Title: MGAL_10B046486, Dolichyl-diphosphooligosaccharide--protein glycosyltransferase subunit 2 in Mytilus galloprovincialis

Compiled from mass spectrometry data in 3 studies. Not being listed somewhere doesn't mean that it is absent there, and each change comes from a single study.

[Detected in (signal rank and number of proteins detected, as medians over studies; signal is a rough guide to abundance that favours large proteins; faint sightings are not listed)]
* oocytes; #84 of 2700 (1 study)
* gill; #290 of 3600 (1 study)
* hemocytes; #200 of 1100 (1 study)